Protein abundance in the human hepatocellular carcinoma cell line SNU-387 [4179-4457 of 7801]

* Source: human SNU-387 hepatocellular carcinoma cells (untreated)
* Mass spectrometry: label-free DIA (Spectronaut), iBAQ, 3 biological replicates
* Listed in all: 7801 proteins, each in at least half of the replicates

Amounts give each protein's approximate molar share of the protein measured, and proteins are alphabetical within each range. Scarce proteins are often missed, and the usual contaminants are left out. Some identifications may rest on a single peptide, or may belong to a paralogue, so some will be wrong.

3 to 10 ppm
* ABT1, Activator of basal transcription 1
* ACYP2, Acylphosphatase-2
* ADPGK, ADP-dependent glucokinase
* AGFG2, Arf-GAP domain and FG repeat-containing protein 2
* AGO1, Protein argonaute-1
* AGO2, Protein argonaute-2
* AGPAT3, 1-acyl-sn-glycerol-3-phosphate acyltransferase gamma
* AKR1C2, Aldo-keto reductase family 1 member C2
* AMDHD2, N-acetylglucosamine-6-phosphate deacetylase
* ANAPC1, Anaphase-promoting complex subunit 1
* APIP, Methylthioribulose-1-phosphate dehydratase
* ARB2A, Cotranscriptional regulator ARB2A
* ARFRP1, ADP-ribosylation factor-related protein 1
* ARHGAP35, Rho GTPase-activating protein 35
* ARHGEF17, Rho guanine nucleotide exchange factor 17
* ARID1A, AT-rich interactive domain-containing protein 1A
* ARL15, ADP-ribosylation factor-like protein 15
* ASAP1, Arf-GAP with SH3 domain, ANK repeat and PH domain-containing protein 1
* ATAD3B, ATPase family AAA domain-containing protein 3B
* ATF1, Cyclic AMP-dependent transcription factor ATF-1
* ATG101, Autophagy-related protein 101
* ATG12, Ubiquitin-like protein ATG12
* ATP11A, Phospholipid-transporting ATPase IH
* ATXN7L3B, Ataxin-7-like protein 3B
* AZI2, 5-azacytidine-induced protein 2
* BABAM1, BRISC and BRCA1-A complex member 1
* BAG5, BAG family molecular chaperone regulator 5
* BOD1, Biorientation of chromosomes in cell division protein 1
* BOLA3, BolA-like protein 3
* BRD3, Bromodomain-containing protein 3
* BRMS1, Breast cancer metastasis-suppressor 1
* CAAP1, Caspase activity and apoptosis inhibitor 1
* CADM1, Cell adhesion molecule 1
* CASP6, Caspase-6
* CCDC137, Coiled-coil domain-containing protein 137
* CCDC43, Coiled-coil domain-containing protein 43
* CCNDBP1, Cyclin-D1-binding protein 1
* CCNY, Cyclin-Y
* CDC40, Pre-mRNA-processing factor 17
* CDCA8, Borealin
* CDKN2AIP, CDKN2A-interacting protein
* CHST14, Carbohydrate sulfotransferase 14
* CLP1, Polyribonucleotide 5'-hydroxyl-kinase Clp1
* CNNM3, Metal transporter CNNM3
* CPQ, Carboxypeptidase Q
* CRYL1, Lambda-crystallin homolog
* CSTF2T, Cleavage stimulation factor subunit 2 tau variant
* CTDNEP1, CTD nuclear envelope phosphatase 1
* CTDSPL2, CTD small phosphatase-like protein 2
* CWC22, Pre-mRNA-splicing factor CWC22 homolog
* CYGB, Cytoglobin
* CYP27A1, Sterol 26-hydroxylase, mitochondrial
* DCAF11, DDB1- and CUL4-associated factor 11
* DDB2, DNA damage-binding protein 2
* DDX51, ATP-dependent RNA helicase DDX51
* DERL2, Derlin-2
* DHODH, Dihydroorotate dehydrogenase (quinone), mitochondrial
* DHRS7B, Dehydrogenase/reductase SDR family member 7B
* DIAPH3, Protein diaphanous homolog 3
* DLGAP4, Disks large-associated protein 4
* DMAC1, Distal membrane-arm assembly complex protein 1
* DNMBP, Dynamin-binding protein
* DNTTIP1, Deoxynucleotidyltransferase terminal-interacting protein 1
* DPH2, 2-(3-amino-3-carboxypropyl)histidine synthase subunit 2
* DPH5, Diphthine methyl ester synthase
* DPP7, Dipeptidyl peptidase 2
* DYNLT3, Dynein light chain Tctex-type 3
* ECSIT, Evolutionarily conserved signaling intermediate in Toll pathway, mitochondrial
* EFL1, Elongation factor-like GTPase 1
* EHBP1L1, EH domain-binding protein 1-like protein 1
* EHHADH, Peroxisomal bifunctional enzyme
* EI24, Etoposide-induced protein 2.4 homolog
* ELAVL2, ELAV-like protein 2
* ELP2, Elongator complex protein 2
* EMC10, ER membrane protein complex subunit 10
* EPHB2, Ephrin type-B receptor 2
* ERGIC2, Endoplasmic reticulum-Golgi intermediate compartment protein 2
* ERI1, 3'-5' exoribonuclease 1
* ETFDH, Electron transfer flavoprotein-ubiquinone oxidoreductase, mitochondrial
* EXD2, Exonuclease 3'-5' domain-containing protein 2
* EXOC6B, Exocyst complex component 6B
* FADS1, Acyl-CoA (8-3)-desaturase
* FAM133B, Protein FAM133B
* FAM241A, Uncharacterized protein FAM241A
* FAM3A, Protein FAM3A
* FAM53C, Protein FAM53C
* FAM91A1, Protein FAM91A1
* FCRLB, Fc receptor-like B
* FLAD1, FAD synthase
* FOSL2, Fos-related antigen 2
* FOXK2, Forkhead box protein K2
* FPGT, Fucose-1-phosphate guanylyltransferase
* FRG1, Protein FRG1
* FRMD4A, FERM domain-containing protein 4A
* GAK, Cyclin-G-associated kinase
* GALNT1, Polypeptide N-acetylgalactosaminyltransferase 1
* GCC1, GRIP and coiled-coil domain-containing protein 1
* GFER, FAD-linked sulfhydryl oxidase ALR
* GFM2, Ribosome-releasing factor 2, mitochondrial
* GGA1, ADP-ribosylation factor-binding protein GGA1
* GGA3, ADP-ribosylation factor-binding protein GGA3
* GINS1, DNA replication complex GINS protein PSF1
* GIT2, ARF GTPase-activating protein GIT2
* GLMN, Glomulin
* GOLPH3L, Golgi phosphoprotein 3-like
* GTF2H2, General transcription factor IIH subunit 2
* GTPBP10, GTP-binding protein 10
* HABP4, Intracellular hyaluronan-binding protein 4
* HDHD2, Haloacid dehalogenase-like hydrolase domain-containing protein 2
* HELLS, Lymphoid-specific helicase
* HGFAC, Hepatocyte growth factor activator serine protease
* HJURP, Holliday junction recognition protein
* HMGN2, Non-histone chromosomal protein HMG-17
* HMMR, Hyaluronan mediated motility receptor
* IFIT1, Antiviral innate immune response effector IFIT1
* IFIT2, Interferon-induced protein with tetratricopeptide repeats 2
* IFT22, Intraflagellar transport protein 22 homolog
* IL13RA2, Interleukin-13 receptor subunit alpha-2
* IMPA2, Inositol monophosphatase 2
* INO80C, INO80 complex subunit C
* INTS13, Integrator complex subunit 13
* IRAK1, Interleukin-1 receptor-associated kinase 1
* IRF2BP1, Interferon regulatory factor 2-binding protein 1
* ITCH, E3 ubiquitin-protein ligase Itchy homolog
* ITGB4, Integrin beta-4
* ITSN1, Intersectin-1
* KBTBD2, Kelch repeat and BTB domain-containing protein 2
* KXD1, KxDL motif-containing protein 1
* LAGE3, EKC/KEOPS complex subunit LAGE3
* LGMN, Legumain
* LRRC20, Leucine-rich repeat-containing protein 20
* MAP3K2, Mitogen-activated protein kinase kinase kinase 2
* MAP3K20, Mitogen-activated protein kinase kinase kinase 20
* MAPK1IP1L, MAPK-interacting and spindle-stabilizing protein-like
* MAPK7, Mitogen-activated protein kinase 7
* MARK2, Serine/threonine-protein kinase MARK2
* MB21D2, Nucleotidyltransferase MB21D2
* MBLAC2, Acyl-coenzyme A thioesterase MBLAC2
* ME3, NADP-dependent malic enzyme, mitochondrial
* MED17, Mediator of RNA polymerase II transcription subunit 17
* MEF2D, Myocyte-specific enhancer factor 2D
* MEPCE, 7SK snRNA methylphosphate capping enzyme
* MGLL, Monoglyceride lipase
* MICAL2, [F-actin]-monooxygenase MICAL2
* MICALL2, MICAL-like protein 2
* MLLT1, Protein ENL
* MLPH, Melanophilin
* MRPL10, Large ribosomal subunit protein uL10m
* MRTFB, Myocardin-related transcription factor B
* MSH3, DNA mismatch repair protein Msh3
* MTA3, Metastasis-associated protein MTA3
* MTMR1, Phosphatidylinositol-3-phosphate phosphatase MTMR1
* MTMR14, Phosphatidylinositol-3,5-bisphosphate 3-phosphatase MTMR14
* MTOR, Serine/threonine-protein kinase mTOR
* MTR, Methionine synthase
* MYO9B, Unconventional myosin-IXb
* NARS2, Asparaginyl-tRNA synthetase
* NBAS, NBAS subunit of NRZ tethering complex
* NCS1, Neuronal calcium sensor 1
* NFIX, Nuclear factor 1 X-type
* NFKB1, Nuclear factor NF-kappa-B p105 subunit
* NOC3L, Nucleolar complex protein 3 homolog
* NOC4L, Nucleolar complex protein 4 homolog
* NPC1, NPC intracellular cholesterol transporter 1
* NR2C2, Nuclear receptor subfamily 2 group C member 2
* NSRP1, Nuclear speckle splicing regulatory protein 1
* NUDT12, NAD-capped RNA hydrolase NUDT12
* NUDT9, ADP-ribose pyrophosphatase, mitochondrial
* OARD1, ADP-ribose glycohydrolase OARD1
* OSBPL10, Oxysterol-binding protein-related protein 10
* PACSIN3, Protein kinase C and casein kinase substrate in neurons protein 3
* PCLAF, PCNA-associated factor
* PDK1, [Pyruvate dehydrogenase (acetyl-transferring)] kinase isozyme 1, mitochondrial
* PDLIM3, PDZ and LIM domain protein 3
* PHC2, Polyhomeotic-like protein 2
* PHF2, Lysine-specific demethylase PHF2
* PHKB, Phosphorylase b kinase regulatory subunit beta
* PI4KA, Phosphatidylinositol 4-kinase alpha
* PLSCR3, Phospholipid scramblase 3
* PMF1, Polyamine-modulated factor 1
* POGLUT2, Protein O-glucosyltransferase 2
* POLR1A, DNA-directed RNA polymerase I subunit RPA1
* POLR1G, DNA-directed RNA polymerase I subunit RPA34
* PPFIBP2, Liprin-beta-2
* PPP2R1B, Serine/threonine-protein phosphatase 2A 65 kDa regulatory subunit A beta isoform
* PRKAA2, 5'-AMP-activated protein kinase catalytic subunit alpha-2
* PRXL2B, Prostamide/prostaglandin F synthase
* PTGFRN, Prostaglandin F2 receptor negative regulator
* PTPN14, Tyrosine-protein phosphatase non-receptor type 14
* PYROXD2, Pyridine nucleotide-disulfide oxidoreductase domain-containing protein 2
* QRICH1, Transcriptional regulator QRICH1
* QSOX2, Sulfhydryl oxidase 2
* RAB24, Ras-related protein Rab-24
* RABGAP1, Rab GTPase-activating protein 1
* RBCK1, RanBP-type and C3HC4-type zinc finger-containing protein 1
* RBM12B, RNA-binding protein 12B
* RBMS2, RNA-binding motif, single-stranded-interacting protein 2
* RBMXL1, RNA binding motif protein, X-linked-like-1
* RCOR3, REST corepressor 3
* REEP3, Receptor expression-enhancing protein 3
* REEP4, Receptor expression-enhancing protein 4
* RELCH, RAB11-binding protein RELCH
* REPS2, RalBP1-associated Eps domain-containing protein 2
* RHBDD2, Rhomboid domain-containing protein 2
* RIF1, Telomere-associated protein RIF1
* RNF25, E3 ubiquitin-protein ligase RNF25
* RPRD2, Regulation of nuclear pre-mRNA domain-containing protein 2
* RPS27A, Ubiquitin-ribosomal protein eS31 fusion protein
* RPS6KA4, Ribosomal protein S6 kinase alpha-4
* RPS6KA5, Ribosomal protein S6 kinase alpha-5
* RPS6KB1, Ribosomal protein S6 kinase beta-1
* RRP1B, Ribosomal RNA processing protein 1 homolog B
* SCO2, Protein SCO2 homolog, mitochondrial
* SEL1L, Protein sel-1 homolog 1
* SELENOT, Thioredoxin reductase-like selenoprotein T
* SELP, P-selectin
* SGF29, SAGA-associated factor 29
* SH2D4A, SH2 domain-containing protein 4A
* SHFL, Shiftless antiviral inhibitor of ribosomal frameshifting protein
* SIPA1, Signal-induced proliferation-associated protein 1
* SIRT5, NAD-dependent protein deacylase sirtuin-5, mitochondrial
* SLC12A9, Solute carrier family 12 member 9
* SLC4A1AP, Kanadaptin
* SLC7A1, High affinity cationic amino acid transporter 1
* SMAD4, Mothers against decapentaplegic homolog 4
* SMARCA4, SWI/SNF-related matrix-associated actin-dependent regulator of chromatin subfamily A member 4
* SMYD5, Protein-lysine N-trimethyltransferase SMYD5
* SNTA1, Alpha-1-syntrophin
* SOWAHC, Ankyrin repeat domain-containing protein SOWAHC
* SP1, Transcription factor Sp1
* SPAST, Spastin
* SRSF4, Serine/arginine-rich splicing factor 4
* STARD3NL, STARD3 N-terminal-like protein
* STBD1, Starch-binding domain-containing protein 1
* STK3, Serine/threonine-protein kinase 3
* SULF1, Extracellular sulfatase Sulf-1
* SUPV3L1, ATP-dependent RNA helicase SUPV3L1, mitochondrial
* TAF4, Transcription initiation factor TFIID subunit 4
* TELO2, Telomere length regulation protein TEL2 homolog
* TFB1M, Dimethyladenosine transferase 1, mitochondrial
* TFIP11, Tuftelin-interacting protein 11
* THTPA, Thiamine-triphosphatase
* TLE1, Transducin-like enhancer protein 1
* TLE5, TLE family member 5
* TMEM14C, Transmembrane protein 14C
* TMEM201, Transmembrane protein 201
* TMEM245, Transmembrane protein 245
* TMEM260, Protein O-mannosyl-transferase TMEM260
* TMLHE, Trimethyllysine dioxygenase, mitochondrial
* TMUB2, Transmembrane and ubiquitin-like domain-containing protein 2
* TOP2B, DNA topoisomerase 2-beta
* TOX2, TOX high mobility group box family member 2
* TOX4, TOX high mobility group box family member 4
* TRAPPC11, Trafficking protein particle complex subunit 11
* TRAPPC8, Trafficking protein particle complex subunit 8
* TRIOBP, TRIO and F-actin-binding protein
* TRMT11, tRNA (guanine(10)-N(2))-methyltransferase TRMT11
* TRNT1, CCA tRNA nucleotidyltransferase 1, mitochondrial
* TSKU, Tsukushi
* TSSK4, Testis-specific serine/threonine-protein kinase 4
* TTC27, Tetratricopeptide repeat protein 27
* UBE2Q1, Ubiquitin-conjugating enzyme E2 Q1
* UGT1A6, UDP-glucuronosyltransferase 1A6
* UPF2, Regulator of nonsense transcripts 2
* URGCP, Up-regulator of cell proliferation
* USP24, Ubiquitin carboxyl-terminal hydrolase 24
* UVRAG, UV radiation resistance-associated gene protein
* VCPIP1, Deubiquitinating protein VCPIP1
* VPS13C, Intermembrane lipid transfer protein VPS13C
* VPS51, Vacuolar protein sorting-associated protein 51 homolog
* VPS72, Vacuolar protein sorting-associated protein 72 homolog
* WASHC4, WASH complex subunit 4
* WDR26, WD repeat-containing protein 26
* WFS1, Wolframin
* WIPI1, WD repeat domain phosphoinositide-interacting protein 1
* YJU2, Splicing factor YJU2
* ZC3H18, Zinc finger CCCH domain-containing protein 18
* ZNF185, Zinc finger protein 185
* ZNHIT2, Zinc finger HIT domain-containing protein 2